# Oryza sativa 40S ribosomal protein S6 (Os03g0390000)

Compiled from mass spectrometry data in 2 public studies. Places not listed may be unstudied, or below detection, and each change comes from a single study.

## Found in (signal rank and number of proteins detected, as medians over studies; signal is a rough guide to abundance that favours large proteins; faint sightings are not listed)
seed — rank 100 of 6000 (1 study)
seedling — rank 1500 of 4200 (1 study)

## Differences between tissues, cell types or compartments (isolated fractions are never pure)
Oryza sativa | seed vs leaf | 4.5x higher (n=3)